Rattus norvegicus Vcam1 – Vascular cell adhesion protein 1

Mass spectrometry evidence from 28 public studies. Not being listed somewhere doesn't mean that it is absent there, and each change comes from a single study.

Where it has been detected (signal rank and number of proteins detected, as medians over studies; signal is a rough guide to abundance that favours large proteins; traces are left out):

• urine; no. 280 of 1900 (1 study)
• biotube graft; no. 490 of 1600 (1 study)
• lateral septum; no. 1000 of 3800 (1 study)
• primitive heart tube; no. 1400 of 7100 (1 study)
• spleen; no. 1000 of 2600 (1 study)
• atrial cardiomyocytes; no. 1400 of 4400 (1 study)
• frontal cortex; no. 2000 of 5800 (2 studies, 1500 to 2500)
• glomerulus; no. 2300 of 6200 (1 study)
• thymus; no. 1900 of 3800 (1 study)
• hippocampus; no. 2400 of 5600 (5 studies, 2000 to 4200)
• spinal cord; no. 2500 of 6200 (3 studies, 390 to 3900)
• lung; no. 2300 of 5100 (3 studies, 1600 to 2600)
• medial prefrontal cortex; no. 2400 of 4500 (1 study)
• kidney; no. 3300 of 7300 (3 studies, 2900 to 3600)
• brain; no. 3000 of 5800 (2 studies, 2400 to 3700)
• medial amygdala; no. 3000 of 4500 (1 study)
• cardiomyocytes; no. 3100 of 4800 (2 studies, 2800 to 3400)
• testis; no. 3900 of 5600 (1 study)
• right atrium; no. 3900 of 5700 (1 study)

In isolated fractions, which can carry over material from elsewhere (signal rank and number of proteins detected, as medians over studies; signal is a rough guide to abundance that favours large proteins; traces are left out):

• cortical neurons, cell surface; no. 160 of 830 (1 study)
• frontal cortex, synaptosomes; no. 1100 of 6700 (1 study)

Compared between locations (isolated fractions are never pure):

• defect callus with scaffold vs contralateral bone, non-diabetic rats, 21 days, in femoral bone tissue of rats: 1.6x lower (n=4)
• defect callus with scaffold vs contralateral bone, diabetic rats, 21 days, in femoral bone tissue of rats: 2x lower (n=4)
• tubules vs glomeruli, after ex vivo perifusion, in Rattus norvegicus: 11x lower (n=3)